Drosophila melanogaster LTV1 Protein LTV1 homolog

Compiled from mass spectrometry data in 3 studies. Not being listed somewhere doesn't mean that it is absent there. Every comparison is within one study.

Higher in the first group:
- P. entomophila infection (16 h) vs uninfected, in dissected guts of adult female Drosophila melanogaster: 2.1× (n=5)
- Fl(2)d knockdown vs lacZ control knockdown, in Drosophila S2R+ cells: 1.8× (n=4)
- RpS3 heterozygous mutant vs wild type, in wing imaginal discs of third-instar larvae of Drosophila melanogaster: 2.5× (n=3)